== abcb7 (Iron-sulfur clusters transporter ABCB7, mitochondrial) in Danio rerio ==

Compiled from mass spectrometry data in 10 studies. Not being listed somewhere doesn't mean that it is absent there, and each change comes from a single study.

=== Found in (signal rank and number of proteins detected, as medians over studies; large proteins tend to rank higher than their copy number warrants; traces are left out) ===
- retina — rank 510 of 1300 (1 study)
- ventricle — rank 1100 of 5000 (1 study)
- brain — rank 490 of 800 (1 study)
- PAC2 cells — rank 1400 of 6400 (1 study)
- liver — rank 1300 of 5200 (1 study)
- atrium — rank 1400 of 5300 (1 study)
- larva — rank 2100 of 6000 (1 study)
- gastrointestinal tract — rank 1100 of 1700 (1 study)
- sperm — rank 2400 of 4700 (1 study)
- embryo — rank 3500 of 7700 (1 study)
- larval trunk — rank 3300 of 5700 (1 study)

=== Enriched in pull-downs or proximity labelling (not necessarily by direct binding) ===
- AHA-labeled (4 mM, 48 h) vs unlabeled control — BONCAT (DBCO-agarose click) pull-downs from whole zebrafish larvae — quantified only in AHA 48 h (n=3)